== Pseudomonas aeruginosa hisE, Phosphoribosyl-ATP pyrophosphatase ==

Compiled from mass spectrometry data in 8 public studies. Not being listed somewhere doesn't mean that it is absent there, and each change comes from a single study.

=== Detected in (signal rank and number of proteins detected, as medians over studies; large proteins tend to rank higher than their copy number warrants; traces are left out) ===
• cultured cells [#1800 of 3300 (6 studies, 1200 to 2500)]

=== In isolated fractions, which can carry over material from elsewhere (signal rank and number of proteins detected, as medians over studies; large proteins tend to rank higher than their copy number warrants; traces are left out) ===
• cultured cells, soluble fraction [#580 of 2200 (1 study)]

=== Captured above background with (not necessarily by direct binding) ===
• heme probe IW02 vs DMSO [probe-labelled, biotin-enriched proteins from Pseudomonas aeruginosa PAO1 cells]: 2.6-fold (n=4)